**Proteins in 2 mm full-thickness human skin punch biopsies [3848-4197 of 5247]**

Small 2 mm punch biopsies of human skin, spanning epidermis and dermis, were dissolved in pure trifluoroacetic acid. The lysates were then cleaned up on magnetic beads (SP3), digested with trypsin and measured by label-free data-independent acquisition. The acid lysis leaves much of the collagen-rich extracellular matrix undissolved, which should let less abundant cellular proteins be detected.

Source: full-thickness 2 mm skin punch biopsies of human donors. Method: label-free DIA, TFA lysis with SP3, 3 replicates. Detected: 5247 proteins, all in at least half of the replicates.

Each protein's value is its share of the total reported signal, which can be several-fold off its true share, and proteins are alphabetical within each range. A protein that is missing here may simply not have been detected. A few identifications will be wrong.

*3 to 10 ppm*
Gene name	Protein name
AAK1	AP2-associated protein kinase 1
AAMP	Angio-associated migratory cell protein
AASS	Alpha-aminoadipic semialdehyde synthase, mitochondrial
ABCB8	Mitochondrial potassium channel ATP-binding subunit
ACSL3	Fatty acid CoA ligase Acsl3
ADA	Adenosine deaminase
ADAM17	Disintegrin and metalloproteinase domain-containing protein 17
AGFG2	Arf-GAP domain and FG repeat-containing protein 2
AKAP8L	A-kinase anchor protein 8-like
AKAP9	A-kinase anchor protein 9
ALOX12B	Arachidonate 12-lipoxygenase, 12R-type
ANKRD17	Ankyrin repeat domain-containing protein 17
ANO10	Anoctamin-10
ANTXR1	Anthrax toxin receptor 1
APOL2	Apolipoprotein L2
ARFGAP1	ADP-ribosylation factor GTPase-activating protein 1
ARMH3	Armadillo-like helical domain-containing protein 3
ASAP2	Arf-GAP with SH3 domain, ANK repeat and PH domain-containing protein 2
ASCC2	Activating signal cointegrator 1 complex subunit 2
ATG12	Ubiquitin-like protein ATG12
ATP6V1C2	V-type proton ATPase subunit C 2
ATRN	Attractin
ATRX	Transcriptional regulator ATRX
AUP1	Lipid droplet-regulating VLDL assembly factor AUP1
BAZ1B	Tyrosine-protein kinase BAZ1B
BCKDHB	2-oxoisovalerate dehydrogenase subunit beta, mitochondrial
BCKDK	Branched-chain alpha-ketoacid dehydrogenase kinase
BCL10	B-cell lymphoma/leukemia 10
BCL2L1	Bcl-2-like protein 1
BNIPL	Bcl-2/adenovirus E1B 19 kDa-interacting protein 2-like protein
BRI3BP	BRI3-binding protein
BSDC1	BSD domain-containing protein 1
BUD31	Protein BUD31 homolog
CALCOCO1	Calcium-binding and coiled-coil domain-containing protein 1
CARD19	Caspase recruitment domain-containing protein 19
CASZ1	Zinc finger protein castor homolog 1
CBLB	E3 ubiquitin-protein ligase CBL-B
CCDC25	Coiled-coil domain-containing protein 25
CCNY	Cyclin-Y
CD99	CD99 antigen
CDC27	Cell division cycle protein 27 homolog
CELSR2	Cadherin EGF LAG seven-pass G-type receptor 2
CENPB	Major centromere autoantigen B
CFAP20	Cilia- and flagella-associated protein 20
CFHR4	Complement factor H-related protein 4
CGGBP1	CGG triplet repeat-binding protein 1
CHKB	Choline/ethanolamine kinase
CHP2	Calcineurin B homologous protein 2
CLIP2	CAP-Gly domain-containing linker protein 2
CLN5	Bis(monoacylglycero)phosphate synthase CLN5
CLN6	Ceroid-lipofuscinosis neuronal protein 6
CLSTN1	Calsyntenin-1
COA7	Cytochrome c oxidase assembly factor 7
COBL	Protein cordon-bleu
COG5	Conserved oligomeric Golgi complex subunit 5
COL2A1	Collagen alpha-1(II) chain
COMMD8	COMM domain-containing protein 8
COPZ2	Coatomer subunit zeta-2
COQ5	2-methoxy-6-polyprenyl-1,4-benzoquinol methylase, mitochondrial
CPNE2	Copine-2
CRTAP	Cartilage-associated protein
CRYBG3	Very large A-kinase anchor protein
CSTF3	Cleavage stimulation factor subunit 3
CTBP2	C-terminal-binding protein 2
CTDSP1	Carboxy-terminal domain RNA polymerase II polypeptide A small phosphatase 1
CTPS1	CTP synthase 1
CWH43	PGAP2-interacting protein
CYP20A1	Cytochrome P450 20A1
CYTH1	Cytohesin-1
DBR1	Lariat debranching enzyme
DCAF1	DDB1- and CUL4-associated factor 1
DCAF7	DDB1- and CUL4-associated factor 7
DDX24	ATP-dependent RNA helicase DDX24
DEPTOR	DEP domain-containing mTOR-interacting protein
DGAT2	Diacylglycerol O-acyltransferase 2
DIDO1	Death-inducer obliterator 1
DIPK2A	Divergent protein kinase domain 2A
DMAC2L	ATP synthase subunit s, mitochondrial
DNAAF10	Dynein axonemal assembly factor 10
DNMBP	Dynamin-binding protein
DNMT1	DNA (cytosine-5)-methyltransferase 1
DNTTIP2	Deoxynucleotidyltransferase terminal-interacting protein 2
DPM3	Dolichol-phosphate mannosyltransferase subunit 3
DRAP1	Dr1-associated corepressor
DTNA	Dystrobrevin alpha
ECM1	Extracellular matrix protein 1
EMC1	ER membrane protein complex subunit 1
EMG1	Ribosomal RNA small subunit methyltransferase NEP1
EMILIN2	EMILIN-2
EP300	Histone acetyltransferase p300
ERBB2	Receptor tyrosine-protein kinase erbB-2
ERC1	ELKS/Rab6-interacting/CAST family member 1
ERCC2	General transcription and DNA repair factor IIH helicase subunit XPD
ESRP2	Epithelial splicing regulatory protein 2
EXOSC5	Exosome complex component RRP46
EXOSC7	Exosome complex component RRP42
FARP1	FERM, ARHGEF and pleckstrin domain-containing protein 1
FBXO3	F-box only protein 3
FBXO7	F-box only protein 7
FCHO2	F-BAR domain only protein 2
FDFT1	Squalene synthase
FGFR2	Fibroblast growth factor receptor 2
FHIP2A	FHF complex subunit HOOK interacting protein 2A
FHIT	Bis(5'-adenosyl)-triphosphatase
FIBP	Acidic fibroblast growth factor intracellular-binding protein
FKBP7	Peptidyl-prolyl cis-trans isomerase FKBP7
FLAD1	FAD synthase
FXR2	RNA-binding protein FXR2
GABARAPL2	Gamma-aminobutyric acid receptor-associated protein-like 2
GALC	Galactocerebrosidase
GALE	UDP-glucose 4-epimerase
GALK2	N-acetylgalactosamine kinase
GALNT2	Polypeptide N-acetylgalactosaminyltransferase 2
GBF1	Golgi-specific brefeldin A-resistance guanine nucleotide exchange factor 1
GET4	Golgi to ER traffic protein 4 homolog
GOLGA7	Golgin subfamily A member 7
GOPC	Golgi-associated PDZ and coiled-coil motif-containing protein
GPALPP1	GPALPP motifs-containing protein 1
GRPEL1	GrpE protein homolog 1, mitochondrial
GSKIP	GSK3B-interacting protein
HEATR5B	HEAT repeat-containing protein 5B
HECTD1	E3 ubiquitin-protein ligase HECTD1
HIP1	Huntingtin-interacting protein 1
HLA-E	HLA class I histocompatibility antigen, alpha chain E
HTRA2	Serine protease HTRA2, mitochondrial
IFFO2	Intermediate filament family orphan 2
IGF2BP2	Insulin-like growth factor 2 mRNA-binding protein 2
IGFBP7	Insulin-like growth factor-binding protein 7
IGHV3-72	Immunoglobulin heavy variable 3-72
IGKV1-8	Immunoglobulin kappa variable 1-8
IGSF8	Immunoglobulin superfamily member 8
ILKAP	Integrin-linked kinase-associated serine/threonine phosphatase 2C
IMP4	U3 small nucleolar ribonucleoprotein protein IMP4
IMPDH1	Inosine-5'-monophosphate dehydrogenase 1
IPO8	Importin-8
IRAK4	Interleukin-1 receptor-associated kinase 4
ISY1	Pre-mRNA-splicing factor ISY1 homolog
ITPR1	Inositol 1,4,5-trisphosphate-gated calcium channel ITPR1
ITPRIP	Inositol 1,4,5-trisphosphate receptor-interacting protein
JAGN1	Protein jagunal homolog 1
JMJD7	Bifunctional peptidase and (3S)-lysyl hydroxylase JMJD7
KANK1	KN motif and ankyrin repeat domain-containing protein 1
KLC4	Kinesin light chain 4
KLK10	Kallikrein-10
KPNA1	Importin subunit alpha-5
KRR1	KRR1 small subunit processome component homolog
L2HGDH	L-2-hydroxyglutarate dehydrogenase, mitochondrial
L3HYPDH	Trans-3-hydroxy-L-proline dehydratase
LACTB2	Endoribonuclease LACTB2
LIPA	Lysosomal acid lipase/cholesteryl ester hydrolase
LPAR1	Lysophosphatidic acid receptor 1
LRRC1	Leucine-rich repeat-containing protein 1
LRRC15	Leucine-rich repeat-containing protein 15
LRRFIP2	Leucine-rich repeat flightless-interacting protein 2
LSM1	U6 snRNA-associated Sm-like protein LSm1
LSM14A	Protein LSM14 homolog A
LTF	Lactotransferrin
LTN1	E3 ubiquitin-protein ligase listerin
MARCKS	Myristoylated alanine-rich C-kinase substrate
MCEE	Methylmalonyl-CoA epimerase, mitochondrial
MEPCE	7SK snRNA methylphosphate capping enzyme
METTL26	Methyltransferase-like 26
MIA3	Transport and Golgi organization protein 1 homolog
MIER1	Mesoderm induction early response protein 1
MIOS	GATOR2 complex protein MIOS
MMTAG2	Multiple myeloma tumor-associated protein 2
MON2	Protein MON2 homolog
MRPL11	Large ribosomal subunit protein uL11m
MRPL16	Large ribosomal subunit protein uL16m
MRPL24	Large ribosomal subunit protein uL24m
MRPL47	Large ribosomal subunit protein uL29m
MRPS14	Small ribosomal subunit protein uS14m
MRPS31	Small ribosomal subunit protein mS31
MSH6	DNA mismatch repair protein Msh6
MSMO1	Methylsterol monooxygenase 1
MSTO1	Protein misato homolog 1
MTARC2	Mitochondrial amidoxime reducing component 2
MTIF2	Translation initiation factor IF-2, mitochondrial
MTMR6	Phosphatidylinositol-3,5-bisphosphate 3-phosphatase MTMR6
MTX3	Metaxin-3
MXRA8	Matrix remodeling-associated protein 8
MYL6B	Myosin light chain 6B
MYO1F	Unconventional myosin-If
NADSYN1	Glutamine-dependent NAD(+) synthetase
NARS2	Asparaginyl-tRNA synthetase
NBEAL2	Neurobeachin-like protein 2
NCF4	Neutrophil cytosol factor 4
NCK2	Cytoplasmic protein NCK2
NCOR2	Nuclear receptor corepressor 2
NDRG3	Protein NDRG3
NDUFAF2	NADH dehydrogenase [ubiquinone] 1 alpha subcomplex assembly factor 2
NECTIN2	Nectin-2
NEMF	Ribosome quality control complex subunit NEMF
NFYC	Nuclear transcription factor Y subunit gamma
NHERF2	Na(+)/H(+) exchange regulatory cofactor NHE-RF2
NKIRAS2	NF-kappa-B inhibitor-interacting Ras-like protein 2
NME7	Nucleoside diphosphate kinase homolog 7
NOL6	Nucleolar protein 6
NOP2	28S rRNA (cytosine(4447)-C(5))-methyltransferase
NQO1	NAD(P)H dehydrogenase [quinone] 1
NQO2	Ribosyldihydronicotinamide dehydrogenase [quinone]
NUDCD1	NudC domain-containing protein 1
NUDT1	Oxidized purine nucleoside triphosphate hydrolase
NUP188	Nucleoporin NUP188
OGT	UDP-N-acetylglucosamine--peptide N-acetylglucosaminyltransferase 110 kDa subunit
OSBPL10	Oxysterol-binding protein-related protein 10
OSBPL1A	Oxysterol-binding protein-related protein 1
OSGEP	tRNA N6-adenosine threonylcarbamoyltransferase
OTULIN	Ubiquitin thioesterase otulin
OXA1L	Mitochondrial inner membrane protein OXA1L
PAAF1	Proteasomal ATPase-associated factor 1
PACS1	Phosphofurin acidic cluster sorting protein 1
PAK1	Serine/threonine-protein kinase PAK 1
PCNP	PEST proteolytic signal-containing nuclear protein
PCYOX1L	Prenylcysteine oxidase 1-like
PDZK1IP1	PDZK1-interacting protein 1
PELO	Protein pelota homolog
PHC3	Polyhomeotic-like protein 3
PIGK	GPI-anchor transamidase
PIP4P1	Type 1 phosphatidylinositol 4,5-bisphosphate 4-phosphatase
PLCH2	1-phosphatidylinositol 4,5-bisphosphate phosphodiesterase eta-2
PLD1	Phospholipase D1
PLEK	Pleckstrin
PLOD1	Procollagen-lysine,2-oxoglutarate 5-dioxygenase 1
PNPT1	Polyribonucleotide nucleotidyltransferase 1, mitochondrial
PPFIBP2	Liprin-beta-2
PPM1B	Protein phosphatase 1B
PPOX	Protoporphyrinogen oxidase
PPP1R2	Protein phosphatase inhibitor 2
PPWD1	Peptidylprolyl isomerase domain and WD repeat-containing protein 1
PRKAR2B	cAMP-dependent protein kinase type II-beta regulatory subunit
PRKCB	Protein kinase C beta type
PRKCD	Protein kinase C delta type
PRKG1	cGMP-dependent protein kinase 1
PRPF38A	Pre-mRNA-splicing factor 38A
PRR14	Proline-rich protein 14
PRRX2	Paired mesoderm homeobox protein 2
PSME3IP1	PSME3-interacting protein
PSPH	Phosphoserine phosphatase
PTPRK	Receptor-type tyrosine-protein phosphatase kappa
PTPRS	Receptor-type tyrosine-protein phosphatase S
PTRH1	Peptidyl-tRNA hydrolase
PUS7	Pseudouridylate synthase 7 homolog
PZP	Pregnancy zone protein
QRICH1	Transcriptional regulator QRICH1
RAB33B	Ras-related protein Rab-33B
RAB4B	Ras-related protein Rab-4B
RAB7B	Ras-related protein Rab-7b
RABEP1	Rab GTPase-binding effector protein 1
RAP2C	Ras-related protein Rap-2c
RARS2	Probable arginine--tRNA ligase, mitochondrial
RASA4B/RASA4	Ras GTPase-activating protein 4B
RBM27	RNA-binding protein 27
RBM42	RNA-binding protein 42
RBM45	RNA-binding protein 45
RCL1	RNA 3'-terminal phosphate cyclase-like protein
RECK	Reversion-inducing cysteine-rich protein with Kazal motifs
REEP3	Receptor expression-enhancing protein 3
RELCH	RAB11-binding protein RELCH
RELL1	RELT-like protein 1
RETREG3	Reticulophagy regulator 3
RFC4	Replication factor C subunit 4
RICTOR	Rapamycin-insensitive companion of mTOR
RNF126	E3 ubiquitin-protein ligase RNF126
RNF40	E3 ubiquitin-protein ligase BRE1B
RNMT	mRNA cap guanine-N(7) methyltransferase
RPL22L1	Ribosomal protein eL22-like
RPS6KA4	Ribosomal protein S6 kinase alpha-4
RPS6KA5	Ribosomal protein S6 kinase alpha-5
RSF1	Remodeling and spacing factor 1
RTF1	RNA polymerase-associated protein RTF1 homolog
RWDD1	RWD domain-containing protein 1
S100A7	Protein S100-A7
SASH1	SAM and SH3 domain-containing protein 1
SCAF1	Splicing factor, arginine/serine-rich 19
SCAF11	Protein SCAF11
SELENOF	Selenoprotein F
SESTD1	SEC14 domain and spectrin repeat-containing protein 1
SETD3	Actin-histidine N-methyltransferase
SETDB1	Histone-lysine N-methyltransferase SETDB1
SGCE	Epsilon-sarcoglycan
SGCG	Gamma-sarcoglycan
SH3PXD2A	SH3 and PX domain-containing protein 2A
SH3RF2	E3 ubiquitin-protein ligase SH3RF2
SHBG	Sex hormone-binding globulin
SHOC2	Leucine-rich repeat protein SHOC-2
SIGMAR1	Sigma non-opioid intracellular receptor 1
SIK3	Serine/threonine-protein kinase SIK3
SIRT2	NAD-dependent protein deacetylase sirtuin-2
SLC16A7	Monocarboxylate transporter 2
SLC1A4	Neutral amino acid transporter A
SLC27A4	Long-chain fatty acid transport protein 4
SLC29A1	Equilibrative nucleoside transporter 1
SLC9A1	Sodium/hydrogen exchanger 1
SMCHD1	Structural maintenance of chromosomes flexible hinge domain-containing protein 1
SMPDL3A	Cyclic GMP-AMP phosphodiesterase SMPDL3A
SNX30	Sorting nexin-30
SOWAHC	Ankyrin repeat domain-containing protein SOWAHC
SPART	Spartin
SPATS2L	SPATS2-like protein
STAT5B	Signal transducer and activator of transcription 5B
STAU2	Double-stranded RNA-binding protein Staufen homolog 2
STK4	Serine/threonine-protein kinase 4
STRIP1	Striatin-interacting protein 1
SYNJ2BP	Synaptojanin-2-binding protein
TAOK1	Serine/threonine-protein kinase TAO1
TBC1D10A	TBC1 domain family member 10A
TBP	TATA-box-binding protein
TCF25	Ribosome quality control complex subunit TCF25
TEAD1	Transcriptional enhancer factor TEF-1
TFAP2A	Transcription factor AP-2-alpha
TFE3	Transcription factor E3
THOC3	THO complex subunit 3
THOC7	THO complex subunit 7
TIMM10	Mitochondrial import inner membrane translocase subunit Tim10
TLE3	Transducin-like enhancer protein 3
TMA16	Translation machinery-associated protein 16
TMEM214	Transmembrane protein 214
TMEM263	Transmembrane protein 263
TPRKB	EKC/KEOPS complex subunit TPRKB
TRAF6	TNF receptor-associated factor 6
TRAPPC13	Trafficking protein particle complex subunit 13
TRIP11	Thyroid receptor-interacting protein 11
TRMT10C	tRNA methyltransferase 10 homolog C
TRPV2	Transient receptor potential cation channel subfamily V member 2
TSC2	Tuberin
TSR2	Pre-rRNA-processing protein TSR2 homolog
TXNL4A	Thioredoxin-like protein 4A
UBE2R2	Ubiquitin-conjugating enzyme E2 R2
UEVLD	Ubiquitin-conjugating enzyme E2 variant 3
UNG	Uracil-DNA glycosylase
UPF2	Regulator of nonsense transcripts 2
URI1	Unconventional prefoldin RPB5 interactor 1
UTP18	U3 small nucleolar RNA-associated protein 18 homolog
UTP20	Small subunit processome component 20 homolog
VANGL1	Vang-like protein 1
VIPAS39	Spermatogenesis-defective protein 39 homolog
VPS37A	Vacuolar protein sorting-associated protein 37A
VPS39	Vam6/Vps39-like protein
VPS53	Vacuolar protein sorting-associated protein 53 homolog
WDFY2	WD repeat and FYVE domain-containing protein 2
WDR12	Ribosome biogenesis protein WDR12
WDR91	WD repeat-containing protein 91
WTAP	Pre-mRNA-splicing regulator WTAP
XAB2	Pre-mRNA-splicing factor SYF1
XPC	DNA repair protein complementing XP-C cells
XPNPEP2	Xaa-Pro aminopeptidase 2
XRCC1	DNA repair protein XRCC1
ZNF22	Zinc finger protein 22
ZNF622	Cytoplasmic 60S subunit biogenesis factor ZNF622